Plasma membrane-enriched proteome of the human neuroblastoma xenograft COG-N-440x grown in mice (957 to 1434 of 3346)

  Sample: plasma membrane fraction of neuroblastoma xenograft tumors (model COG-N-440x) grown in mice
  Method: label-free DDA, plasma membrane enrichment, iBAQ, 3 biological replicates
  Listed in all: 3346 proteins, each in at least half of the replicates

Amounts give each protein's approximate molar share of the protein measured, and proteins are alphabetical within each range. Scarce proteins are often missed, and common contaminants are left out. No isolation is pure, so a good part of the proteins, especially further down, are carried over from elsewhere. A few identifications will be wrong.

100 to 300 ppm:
  ANXA1 [P04083] — known location: nucleus and cytoplasm
  BTF3 [P20290] — known location: cytoplasm and nucleus
  CLU [P10909] — known location: secreted and cytoplasm
  COX7C [P15954] — known location: mitochondrion
  CPT1A [P50416] — known location: mitochondrion
  CYP20A1 [Q6UW02] — known location: membrane
  DHCR7 [Q9UBM7] — known location: endoplasmic reticulum
  ELOVL5 [Q9NYP7] — known location: endoplasmic reticulum and cell projection
  HLA-A [P04439] — known location: cell membrane and endoplasmic reticulum
  HMGB3 [O15347] — known location: nucleus and chromosome
  KARS1 [Q15046] — known location: cytoplasm and cytosol
  LANCL1 [O43813] — known location: cytoplasm and cell membrane
  LARS1 [Q9P2J5] — known location: cytoplasm
  MCM3 [P25205] — known location: nucleus and chromosome
  MT-CO3 [P00414] — known location: mitochondrion
  PDLIM3 [Q53GG5] — known location: cytoplasm and myofibril
  PHPT1 [Q9NRX4] — known location: cytoplasm
  PPP2R5E [Q16537] — known location: cytoplasm
  PSMB2 [P49721] — known location: cytoplasm and nucleus
  PSMD14 [O00487]
  RPL34 [P49207] — known location: cytoplasm and cytosol
  S100A6 [P06703] — known location: nucleus and cytoplasm
  SDHB [P21912] — known location: mitochondrion
  SELENOI [Q9C0D9] — known location: endoplasmic reticulum
  SLC35B4 [Q969S0] — known location: endoplasmic reticulum
  SLC5A6 [Q9Y289] — known location: cell membrane and apical cell membrane
  SLC7A6 [Q92536] — known location: cell membrane
  SMS [P52788]
  SNAP23 [O00161] — known location: cell membrane and synapse
  SNU13 [P55769] — known location: nucleus and nucleolus
  TLN1 [Q9Y490] — known location: cell projection and ruffle membrane
  TMX4 [Q9H1E5] — known location: nucleus and endoplasmic reticulum
  TXNL1 [O43396] — known location: cytoplasm and nucleus
  WDR77 [Q9BQA1] — known location: nucleus and cytoplasm
  XPO5 [Q9HAV4] — known location: nucleus and cytoplasm

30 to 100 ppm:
  AAAS [Q9NRG9] — known location: nucleus and nuclear pore complex
  ABCB6 [Q9NP58] — known location: cell membrane and mitochondrion
  ABHD12 [Q8N2K0] — known location: endoplasmic reticulum
  ACOT7 [O00154] — known location: cytoplasm and cytosol
  ACTL6A [O96019] — known location: nucleus
  ACTN4 [O43707] — known location: nucleus and cytoplasm
  ACTR2 [P61160] — known location: cytoplasm and cytoskeleton
  ADD2 [P35612] — known location: cytoplasm and cytoskeleton
  ADPGK [Q9BRR6] — known location: secreted
  AGK [Q53H12] — known location: mitochondrion
  AGO2 [Q9UKV8] — known location: cytoplasm and p-body
  AGPS [O00116] — known location: peroxisome
  AK1 [P00568] — known location: cytoplasm
  ALDH7A1 [P49419] — known location: cytoplasm and cytosol
  ALDOC [P09972]
  ALG1 [Q9BT22] — known location: endoplasmic reticulum
  ANO6 [Q4KMQ2] — known location: cell membrane
  ANP32B [Q92688] — known location: nucleus and cytoplasm
  ANTXR1 [Q9H6X2] — known location: cell membrane and cell projection
  AP1B1 [Q10567] — known location: Golgi and cytoplasmic vesicle
  AP1M1 [Q9BXS5] — known location: Golgi and cytoplasmic vesicle
  AP2M1 [Q96CW1] — known location: cell membrane and membrane
  APH1A [Q96BI3] — known location: endoplasmic reticulum and Golgi
  API5 [Q9BZZ5] — known location: nucleus and cytoplasm
  APLP2 [Q06481] — known location: cell membrane and nucleus
  APRT [P07741] — known location: cytoplasm
  ARF5 [P84085] — known location: Golgi and cytoplasm
  ARL1 [P40616] — known location: Golgi and membrane
  ARL15 [Q9NXU5]
  ARL8A [Q96BM9] — known location: late endosome membrane and lysosome
  ARPC1A [Q92747] — known location: cytoplasm and cytoskeleton
  ARPC3 [O15145] — known location: cytoplasm and cytoskeleton
  ASPH [Q12797] — known location: endoplasmic reticulum and sarcoplasmic reticulum membrane
  ATAD1 [Q8NBU5] — known location: mitochondrion and peroxisome
  ATL1 [Q8WXF7] — known location: endoplasmic reticulum and Golgi
  ATP11C [Q8NB49] — known location: cell membrane and endoplasmic reticulum
  ATP13A1 [Q9HD20] — known location: endoplasmic reticulum
  ATP13A3 [Q9H7F0] — known location: recycling endosome membrane and early endosome membrane
  ATP2C1 [P98194] — known location: Golgi
  ATP8A1 [Q9Y2Q0] — known location: cytoplasmic vesicle and secretory vesicle
  ATXN10 [Q9UBB4] — known location: cytoplasm and perinuclear region
  AUP1 [Q9Y679] — known location: endoplasmic reticulum and lipid droplet
  B2M [P61769] — known location: secreted and cell surface
  BAX [Q07812] — known location: mitochondrion and cytoplasm
  BCAP31 [P51572] — known location: endoplasmic reticulum
  BCCIP [Q9P287] — known location: nucleus and cytoplasm
  BCL2 [P10415] — known location: mitochondrion and nucleus
  BET1 [O15155] — known location: endoplasmic reticulum and Golgi
  BLVRA [P53004] — known location: cytoplasm and cytosol
  BRI3BP [Q8WY22] — known location: mitochondrion
  BUB3 [O43684] — known location: nucleus and chromosome
  C12orf57 [Q99622] — known location: cytoplasm
  C19orf25 [Q9UFG5]
  C1orf21 [Q9H246]
  CAD [P27708] — known location: cytoplasm and nucleus
  CAMK2D [Q13557] — known location: cell membrane and sarcolemma
  CAMLG [P49069] — known location: endoplasmic reticulum
  CBR1 [P16152] — known location: cytoplasm
  CBX3 [Q13185] — known location: nucleus
  CCT6B [Q92526] — known location: cytoplasm
  CD276 [Q5ZPR3] — known location: membrane
  CD320 [Q9NPF0] — known location: cell membrane
  CDH13 [P55290] — known location: cell membrane and cytoplasm
  CDO1 [Q16878]
  CFL2 [Q9Y281] — known location: nucleus and cytoplasm
  CHCHD6 [Q9BRQ6] — known location: mitochondrion
  CHMP1A [Q9HD42] — known location: cytoplasm and endosome membrane
  CHMP6 [Q96FZ7] — known location: endomembrane system and endosome membrane
  CHP1 [Q99653] — known location: nucleus and cytoplasm
  CIAO2B [Q9Y3D0] — known location: nucleus and cytoplasm
  CIAPIN1 [Q6FI81] — known location: cytoplasm and nucleus
  CIRBP [Q14011] — known location: nucleus and nucleoplasm
  CKS1B [P61024]
  CLN6 [Q9NWW5] — known location: endoplasmic reticulum
  CLPTM1L [Q96KA5] — known location: endoplasmic reticulum
  CNDP2 [Q96KP4] — known location: cytoplasm
  CNNM3 [Q8NE01] — known location: cell membrane
  CNPY3 [Q9BT09] — known location: endoplasmic reticulum
  CNRIP1 [Q96F85]
  COA3 [Q9Y2R0] — known location: mitochondrion
  COLEC12 [Q5KU26] — known location: membrane
  COMMD9 [Q9P000] — known location: nucleus and cytoplasmic vesicle
  COPA [P53621] — known location: cytoplasm and Golgi
  COPB1 [P53618] — known location: cytoplasm and Golgi
  COPG1 [Q9Y678] — known location: cytoplasm and Golgi
  COPS2 [P61201] — known location: cytoplasm and nucleus
  COPS3 [Q9UNS2] — known location: cytoplasm and nucleus
  COPS4 [Q9BT78] — known location: cytoplasm and nucleus
  COPS6 [Q7L5N1] — known location: nucleus and cytoplasm
  CORO1A [P31146] — known location: cytoplasm and cytoskeleton
  COX5B [P10606] — known location: mitochondrion
  CPE [P16870] — known location: cytoplasmic vesicle and secretory vesicle
  CRIP2 [P52943]
  CRTAP [O75718] — known location: secreted and extracellular space
  CSNK1G2 [P78368] — known location: cytoplasm and cell cortex
  CSNK2B [P67870] — known location: nucleus
  CSRP1 [P21291] — known location: nucleus
  CTSB [P07858] — known location: lysosome and melanosome
  CTSD [P07339] — known location: lysosome and melanosome
  CTTN [Q14247] — known location: cytoplasm and cytoskeleton
  CYB561 [P49447] — known location: cytoplasmic vesicle and secretory vesicle
  CYGB [Q8WWM9] — known location: cytoplasm and nucleus
  CYRIB [Q9NUQ9] — known location: membrane and mitochondrion
  DARS1 [P14868] — known location: cytoplasm and cytosol
  DCHS1 [Q96JQ0] — known location: cell membrane
  DCK [P27707] — known location: nucleus
  DDAH2 [O95865] — known location: cytoplasm and mitochondrion
  DDB1 [Q16531] — known location: cytoplasm and nucleus
  DDX6 [P26196] — known location: cytoplasm and p-body
  DEGS1 [O15121] — known location: mitochondrion and endoplasmic reticulum
  DERL2 [Q9GZP9] — known location: endoplasmic reticulum
  DHCR24 [Q15392] — known location: endoplasmic reticulum and Golgi
  DHX15 [O43143] — known location: nucleus and nucleolus
  DHX9 [Q08211] — known location: nucleus and nucleoplasm
  DLG1 [Q12959] — known location: cell membrane and basolateral cell membrane
  DLK1 [P80370] — known location: membrane and cytoplasm
  DMTN [Q08495] — known location: cytoplasm and cytosol
  DNPH1 [O43598] — known location: cytoplasm and nucleus
  DOLPP1 [Q86YN1] — known location: endoplasmic reticulum
  DPYSL4 [O14531] — known location: cytoplasm
  DSTN [P60981]
  DYNC1LI1 [Q9Y6G9] — known location: cytoplasm and chromosome
  DYNC1LI2 [O43237] — known location: cytoplasm and cytoskeleton
  EEF1E1 [O43324] — known location: cytoplasm and cytosol
  EFNA5 [P52803] — known location: cell membrane and membrane
  EFTUD2 [Q15029] — known location: nucleus
  EHD1 [Q9H4M9] — known location: recycling endosome membrane and early endosome membrane
  EIF2S1 [P05198] — known location: cytoplasm and stress granule
  EIF2S3 [P41091] — known location: cytoplasm and cytosol
  EIF3B [P55884] — known location: cytoplasm and stress granule
  EIF3C/EIF3CL [Q99613] — known location: cytoplasm
  EIF3E [P60228] — known location: cytoplasm and nucleus
  EIF3L [Q9Y262] — known location: cytoplasm
  EIF4A2 [Q14240]
  EIF4A3 [P38919] — known location: nucleus and cytoplasm
  EIF4EBP1 [Q13541] — known location: cytoplasm and nucleus
  ELAVL4 [P26378] — known location: cytoplasm and perikaryon
  ELOB [Q15370] — known location: nucleus
  EMC3 [Q9P0I2] — known location: endoplasmic reticulum
  ENO3 [P13929] — known location: cytoplasm
  ENPP1 [P22413] — known location: cell membrane and basolateral cell membrane
  EPHA5 [P54756] — known location: cell membrane and cell projection
  ESD [P10768] — known location: cytoplasm and cytoplasmic vesicle
  ESYT2 [A0FGR8] — known location: cell membrane and endoplasmic reticulum
  FABP4 [P15090] — known location: cytoplasm and nucleus
  FAM162A [Q96A26] — known location: mitochondrion
  FAM177A1 [Q8N128]
  FARSB [Q9NSD9] — known location: cytoplasm
  FBLN1 [P23142] — known location: secreted and extracellular space
  FBXO7 [Q9Y3I1] — known location: cytoplasm and nucleus
  FDPS [P14324] — known location: cytoplasm
  FEN1 [P39748] — known location: nucleus and nucleolus
  FHL1 [Q13642] — known location: cytoplasm and nucleus
  FKBP3 [Q00688] — known location: nucleus
  FLNA [P21333] — known location: cytoplasm and cell cortex
  FTO [Q9C0B1] — known location: nucleus and cytoplasm
  FUS [P35637] — known location: nucleus
  FYN [P06241] — known location: cytoplasm and nucleus
  GAA [P10253] — known location: lysosome
  GABARAPL2 [P60520] — known location: cytoplasmic vesicle and autophagosome
  GARS1 [P41250] — known location: cytoplasm and cell projection
  GCN1 [Q92616] — known location: cytoplasm
  GDAP1L1 [Q96MZ0]
  GHDC [Q8N2G8] — known location: endoplasmic reticulum and nucleus
  GLB1L2 [Q8IW92] — known location: secreted
  GLOD4 [Q9HC38] — known location: mitochondrion
  GLUL [P15104] — known location: cytoplasm and cytosol
  GNA14 [O95837]
  GNPDA1 [P46926] — known location: cytoplasm
  GOT1 [P17174] — known location: cytoplasm
  GPR89B/GPR89A [P0CG08] — known location: Golgi
  GPX1 [P07203] — known location: cytoplasm and mitochondrion
  GPX7 [Q96SL4] — known location: secreted
  GRHPR [Q9UBQ7]
  GSK3B [P49841] — known location: cytoplasm and nucleus
  H1-4 [P10412] — known location: nucleus and chromosome
  HADHA [P40939] — known location: mitochondrion
  HAT1 [O14929] — known location: nucleus and mitochondrion
  HDGF [P51858] — known location: nucleus and cytoplasm
  HM13 [Q8TCT9] — known location: endoplasmic reticulum and membrane
  HMGN2/HMGN3 [P05204] — known location: nucleus and cytoplasm
  HNRNPAB [Q99729] — known location: nucleus and cytoplasm
  HNRNPM [P52272] — known location: nucleus and nucleolus
  HPRT1 [P00492] — known location: cytoplasm
  HSD17B4 [P51659] — known location: peroxisome
  IARS1 [P41252] — known location: cytoplasm and cytosol
  IDI1 [Q13907] — known location: peroxisome
  IGSF3 [O75054] — known location: membrane
  INPP5A [Q14642] — known location: cell membrane and cell projection
  ISOC1 [Q96CN7]
  ITFG1 [Q8TB96] — known location: secreted and membrane
  ITGA1 [P56199] — known location: membrane
  ITGAV [P06756] — known location: cell membrane and cell junction
  JUP [P14923] — known location: cell junction and adherens junction
  KIF5C [O60282] — known location: cytoplasm and cytoskeleton
  KLC1 [Q07866] — known location: cell projection and growth cone
  LAMP1 [P11279] — known location: lysosome and endosome membrane
  LCLAT1 [Q6UWP7] — known location: endoplasmic reticulum
  LDAH [Q9H6V9] — known location: lipid droplet and endoplasmic reticulum
  LETM1 [O95202] — known location: mitochondrion
  LHFPL4 [Q7Z7J7] — known location: cell projection and dendrite
  LIMD2 [Q9BT23] — known location: cytoplasm and nucleus
  LIMS1 [P48059] — known location: cell junction and focal adhesion
  LIN7C [Q9NUP9] — known location: cell membrane and basolateral cell membrane
  LPAR1 [Q92633] — known location: cell surface and cell membrane
  LPGAT1 [Q92604] — known location: endoplasmic reticulum
  LRRC8C [Q8TDW0] — known location: cell membrane and endoplasmic reticulum
  LSM2 [Q9Y333] — known location: nucleus
  LSM5 [Q9Y4Y9] — known location: nucleus
  LSM7 [Q9UK45] — known location: nucleus
  LYPLA2 [O95372] — known location: cytoplasm
  MAD2L1 [Q13257] — known location: nucleus and chromosome
  MAOA [P21397] — known location: mitochondrion
  MAPT [P10636] — known location: cytoplasm and cytosol
  MARS1 [P56192] — known location: cytoplasm and cytosol
  MAT2A [P31153]
  MATR3 [P43243] — known location: nucleus
  MCM2 [P49736] — known location: nucleus and chromosome
  MCM5 [P33992] — known location: nucleus and chromosome
  MEAK7 [Q6P9B6] — known location: membrane and cytoplasm
  MESD [Q14696] — known location: endoplasmic reticulum
  MGST3 [O14880] — known location: mitochondrion
  MIA3 [Q5JRA6] — known location: endoplasmic reticulum
  MPP2 [Q14168] — known location: cytoplasm and cytoskeleton
  MPZL1 [O95297] — known location: membrane
  MRPL41 [Q8IXM3] — known location: mitochondrion
  MTCL3 [Q5TF21] — known location: membrane
  MYADM [Q96S97] — known location: membrane
  MYCBP [Q99417] — known location: cytoplasm and nucleus
  MYO1C [O00159] — known location: cytoplasm and nucleus
  NAE1 [Q13564] — known location: cell membrane
  NAMPT [P43490] — known location: nucleus and cytoplasm
  NANS [Q9NR45]
  NAPB [Q9H115] — known location: membrane
  NAV1 [Q8NEY1] — known location: cytoplasm and cytoskeleton
  NDRG4 [Q9ULP0] — known location: cytoplasm and cytosol
  NDUFA12 [Q9UI09] — known location: mitochondrion
  NDUFA13 [Q9P0J0] — known location: mitochondrion and nucleus
  NDUFA6 [P56556] — known location: mitochondrion
  NDUFA7 [O95182] — known location: mitochondrion
  NDUFAF2 [Q8N183] — known location: mitochondrion
  NDUFB11 [Q9NX14] — known location: mitochondrion
  NDUFB5 [O43674] — known location: mitochondrion
  NDUFB6 [O95139] — known location: mitochondrion
  NDUFB9 [Q9Y6M9] — known location: mitochondrion
  NDUFS5 [O43920] — known location: mitochondrion
  NDUFS6 [O75380] — known location: mitochondrion
  NDUFS7 [O75251] — known location: mitochondrion
  NHERF1 [O14745] — known location: cytoplasm and apical cell membrane
  NIPSNAP1 [Q9BPW8] — known location: mitochondrion
  NLGN4X [Q8N0W4] — known location: cell membrane and postsynaptic density membrane
  NONO [Q15233] — known location: nucleus and nucleolus
  NPEPPS [P55786] — known location: cytoplasm and cytosol
  NPY2R [P49146] — known location: cell membrane
  NTPCR [Q9BSD7]
  NUBP2 [Q9Y5Y2] — known location: nucleus and cytoplasm
  NUDT21 [O43809] — known location: nucleus and cytoplasm
  NUMA1 [Q14980] — known location: nucleus and nucleoplasm
  NUP93 [Q8N1F7] — known location: nucleus and nuclear pore complex
  OCIAD1 [Q9NX40] — known location: endosome
  ODR4 [Q5SWX8] — known location: membrane
  OLA1 [Q9NTK5] — known location: cytoplasm and nucleus
  ORMDL1 [Q9P0S3] — known location: endoplasmic reticulum
  P4HA1 [P13674] — known location: endoplasmic reticulum
  PAFAH1B1 [P43034] — known location: cytoplasm and cytoskeleton
  PAM16 [Q9Y3D7] — known location: mitochondrion
  PARP16 [Q8N5Y8] — known location: endoplasmic reticulum
  PCYOX1L [Q8NBM8] — known location: secreted
  PDAP1 [Q13442]
  PGAM5 [Q96HS1] — known location: mitochondrion
  PIGK [Q92643] — known location: endoplasmic reticulum
  PIN1 [Q13526] — known location: nucleus and cytoplasm
  PIP4P1 [Q86T03] — known location: late endosome membrane and lysosome
  PLIN2 [Q99541] — known location: membrane and lipid droplet
  PNP [P00491] — known location: cytoplasm
  POMGNT2 [Q8NAT1] — known location: endoplasmic reticulum
  PPM1G [O15355] — known location: cytoplasm and membrane
  PPP1CC [P36873] — known location: cytoplasm and nucleus
  PPP2R2A [P63151]
  PPP4C [P60510] — known location: cytoplasm and nucleus
  PRKACA [P17612] — known location: cytoplasm and cell membrane
  PRKAR2A [P13861] — known location: cytoplasm and cell membrane
  PRKDC [P78527] — known location: nucleus and nucleolus
  PRMT1 [Q99873] — known location: nucleus and nucleoplasm
  PRMT5 [O14744] — known location: cytoplasm and nucleus
  PRPS1 [P60891]
  PRPSAP2 [O60256]
  PSAP [P07602] — known location: lysosome and secreted
  PSAT1 [Q9Y617]
  PSEN1 [P49768] — known location: endoplasmic reticulum and Golgi
  PSMA3 [P25788] — known location: cytoplasm and nucleus
  PSMB1 [P20618] — known location: cytoplasm and nucleus
  PSMB4 [P28070] — known location: cytoplasm and nucleus
  PSMC2 [P35998] — known location: cytoplasm
  PSMC4 [P43686] — known location: cytoplasm and nucleus
  PSMD11 [O00231] — known location: nucleus and cytoplasm
  PSMD12 [O00232]
  PSMD3 [O43242]
  PSMD4 [P55036]
  PSMD6 [Q15008]
  PSME2 [Q9UL46]
  PTGR1 [Q14914] — known location: cytoplasm
  PTK7 [Q13308] — known location: membrane and cell junction
  PTP4A1 [Q93096] — known location: cell membrane and early endosome
  PTTG1IP [P53801] — known location: membrane and cytoplasm
  PXYLP1 [Q8TE99] — known location: Golgi
  PYCR1 [P32322] — known location: mitochondrion
  PYGB [P11216]
  QARS1 [P47897] — known location: cytoplasm and cytosol
  QDPR [P09417]
  RAB2B [Q8WUD1] — known location: cell membrane and endoplasmic reticulum
  RAB39B [Q96DA2] — known location: cell membrane and cytoplasmic vesicle membrane
  RAB3D [O95716] — known location: cell membrane
  RAB4A [P20338] — known location: membrane and cytoplasm
  RAB8B [Q92930] — known location: cell membrane and cytoplasmic vesicle
  RAP2A [P10114] — known location: midbody and cell projection
  RARS1 [P54136] — known location: cytoplasm and cytosol
  RBMX [P38159] — known location: nucleus
  RBX1 [P62877] — known location: cytoplasm and nucleus
  RCC2 [Q9P258] — known location: nucleus and nucleolus
  RDH11 [Q8TC12] — known location: endoplasmic reticulum
  REEP5 [Q00765] — known location: endoplasmic reticulum and sarcoplasmic reticulum membrane
  RER1 [O15258] — known location: Golgi
  RETREG3 [Q86VR2] — known location: endoplasmic reticulum
  RFC4 [P35249] — known location: nucleus
  RGMB [Q6NW40] — known location: cell membrane and membrane raft
  RNF5 [Q99942] — known location: cell membrane and mitochondrion
  RNH1 [P13489] — known location: cytoplasm and nucleus
  ROMO1 [P60602] — known location: mitochondrion
  RPA1 [P27694] — known location: nucleus and pml body
  RPL36A [P83881] — known location: cytoplasm
  RPS15A [P62244] — known location: cytoplasm and nucleus
  RPS9 [P46781] — known location: cytoplasm and nucleus
  RRAS2 [P62070] — known location: cell membrane and Golgi
  RSPRY1 [Q96DX4] — known location: secreted
  RTN3 [O95197] — known location: endoplasmic reticulum and Golgi
  SAE1 [Q9UBE0] — known location: nucleus
  SAMM50 [Q9Y512] — known location: mitochondrion and cytoplasm
  SCD [O00767] — known location: endoplasmic reticulum
  SCFD1 [Q8WVM8] — known location: cytoplasm and endoplasmic reticulum
  SCRN1 [Q12765] — known location: cytoplasm
  SDC1 [P18827] — known location: membrane and secreted
  SDF2L1 [Q9HCN8] — known location: endoplasmic reticulum
  SDHA [P31040] — known location: mitochondrion
  SEC23A [Q15436] — known location: cytoplasmic vesicle and copii-coated vesicle membrane
  SEC23B [Q15437] — known location: cytoplasmic vesicle and copii-coated vesicle membrane
  SELENOT [P62341] — known location: endoplasmic reticulum
  SERINC1 [Q9NRX5] — known location: endoplasmic reticulum
  SGPL1 [O95470] — known location: endoplasmic reticulum
  SH3GL1 [Q99961] — known location: cytoplasm and early endosome membrane
  SLC12A2 [P55011] — known location: basolateral cell membrane
  SLC1A2 [P43004] — known location: cell membrane
  SLC25A10 [Q9UBX3] — known location: mitochondrion
  SLC27A2 [O14975] — known location: endoplasmic reticulum and peroxisome
  SLC38A1 [Q9H2H9] — known location: cell membrane
  SLC39A7 [Q92504] — known location: endoplasmic reticulum and Golgi
  SLC4A8 [Q2Y0W8] — known location: apical cell membrane and basolateral cell membrane
  SMC2 [O95347] — known location: nucleus and cytoplasm
  SMC4 [Q9NTJ3] — known location: nucleus and cytoplasm
  SNAPIN [O95295] — known location: membrane and cytoplasm
  SPATS2 [Q86XZ4] — known location: cytoplasm
  SPTA1 [P02549] — known location: cytoplasm and cytoskeleton
  SQLE [Q14534] — known location: microsome membrane and endoplasmic reticulum
  SRM [P19623]
  SRPRA [P08240] — known location: endoplasmic reticulum
  STMN4 [Q9H169] — known location: Golgi and cell projection
  STT3B [Q8TCJ2] — known location: endoplasmic reticulum
  STX3 [Q13277] — known location: apical cell membrane and nucleus
  STX4 [Q12846] — known location: cell membrane and cell projection
  SUB1 [P53999] — known location: nucleus
  SV2A [Q7L0J3] — known location: presynapse and cytoplasmic vesicle
  SYNE1 [Q8NF91] — known location: nucleus and cytoplasm
  SYNJ2BP [P57105] — known location: mitochondrion
  SYT1 [P21579] — known location: cytoplasmic vesicle and secretory vesicle membrane
  TAGLN3 [Q9UI15]
  TALDO1 [P37837] — known location: nucleus and cytoplasm
  TARS1 [P26639] — known location: cytoplasm
  TAX1BP3 [O14907] — known location: cytoplasm and nucleus
  TGFBI [Q15582] — known location: secreted and extracellular space
  THEM6 [Q8WUY1] — known location: secreted
  TIMM23/TIMM23B [O14925] — known location: mitochondrion
  TIMM50 [Q3ZCQ8] — known location: mitochondrion and nucleus
  TIMM9 [Q9Y5J7] — known location: mitochondrion
  TIPRL [O75663] — known location: cytoplasm
  TMCO1 [Q9UM00] — known location: endoplasmic reticulum and Golgi
  TMEFF1 [Q8IYR6] — known location: cell membrane
  TMEM106B [Q9NUM4] — known location: late endosome membrane and lysosome
  TMEM115 [Q12893] — known location: Golgi
  TMEM119 [Q4V9L6] — known location: cell membrane and cytoplasm
  TMEM184C [Q9NVA4] — known location: membrane
  TMEM222 [Q9H0R3] — known location: membrane and cell projection
  TMEM30A [Q9NV96] — known location: membrane and cell membrane
  TMEM33 [P57088] — known location: endoplasmic reticulum and melanosome
  TMEM41B [Q5BJD5] — known location: endoplasmic reticulum and endomembrane system
  TMEM94 [Q12767] — known location: endoplasmic reticulum
  TMEM98 [Q9Y2Y6] — known location: cell membrane and secreted
  TMUB1 [Q9BVT8] — known location: membrane and postsynaptic cell membrane
  TMX3 [Q96JJ7] — known location: endoplasmic reticulum
  TNFRSF10B [O14763] — known location: membrane
  TOMM7 [Q9P0U1] — known location: mitochondrion
  TPD52L2 [O43399]
  TPI1 [P60174] — known location: cytoplasm
  TRIP13 [Q15645]
  TRMT112 [Q9UI30] — known location: nucleus and nucleoplasm
  TSG101 [Q99816] — known location: cytoplasm and early endosome membrane
  TSN [Q15631] — known location: cytoplasm and nucleus
  TSPAN15 [O95858] — known location: cell membrane and late endosome membrane
  TTK [P33981]
  TTLL12 [Q14166] — known location: cytoplasm and midbody
  TUBB4A [P04350] — known location: cytoplasm and cytoskeleton
  TUBG1/TUBG2 [P23258] — known location: cytoplasm and cytoskeleton
  TWF2 [Q6IBS0] — known location: cytoplasm and cytoskeleton
  UBA2 [Q9UBT2] — known location: cytoplasm and nucleus
  UBA3 [Q8TBC4]
  UBA5 [Q9GZZ9] — known location: cytoplasm and nucleus
  UBE2E3 [Q969T4] — known location: nucleus and cytoplasm
  UBE2G1 [P62253]
  UBE2G2 [P60604] — known location: endoplasmic reticulum and lipid droplet
  UBE2K [P61086] — known location: cytoplasm
  UBE2V1 [Q13404] — known location: nucleus
  UBXN1 [Q04323] — known location: cytoplasm
  UCHL5 [Q9Y5K5] — known location: cytoplasm and nucleus
  UFL1 [O94874] — known location: endoplasmic reticulum and cytoplasm
  UGGT1 [Q9NYU2] — known location: endoplasmic reticulum
  ULBP3 [Q9BZM4] — known location: cell membrane
  UMPS [P11172]
  UNC5C [O95185] — known location: cell membrane and cell surface
  UQCC3 [Q6UW78] — known location: mitochondrion
  UROD [P06132] — known location: cytoplasm and cytosol
  USP14 [P54578] — known location: cytoplasm and cell membrane
  VANGL2 [Q9ULK5] — known location: cell membrane
  VPS28 [Q9UK41] — known location: cell membrane and late endosome membrane
  VPS29 [Q9UBQ0] — known location: cytoplasm and membrane
  VPS45 [Q9NRW7] — known location: Golgi and endosome membrane
  VTA1 [Q9NP79] — known location: cytoplasm and endosome membrane
  VTI1A [Q96AJ9] — known location: cytoplasmic vesicle and Golgi
  VTI1B [Q9UEU0] — known location: early endosome membrane and late endosome membrane
  XIRP2 [A4UGR9] — known location: cell junction
  XPNPEP1 [Q9NQW7] — known location: cytoplasm and cytosol
  XXYLT1 [Q8NBI6] — known location: endoplasmic reticulum
  YARS1 [P54577] — known location: cytoplasm and nucleus
  YKT6 [O15498] — known location: cytoplasm and cytosol
  ZW10 [O43264] — known location: cytoplasm and endoplasmic reticulum